Title: LOC100802384 Importin N-terminal domain-containing protein, Glycine max

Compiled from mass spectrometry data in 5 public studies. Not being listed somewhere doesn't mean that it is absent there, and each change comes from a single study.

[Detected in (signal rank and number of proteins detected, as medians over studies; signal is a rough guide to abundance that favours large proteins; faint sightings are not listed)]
root — rank 1500 of 5500 (1 study)
leaf — rank 1400 of 4500 (2 studies, 1200 to 1600)
radicle — rank 1900 of 3100 (1 study)
seed — rank 2100 of 3500 (1 study)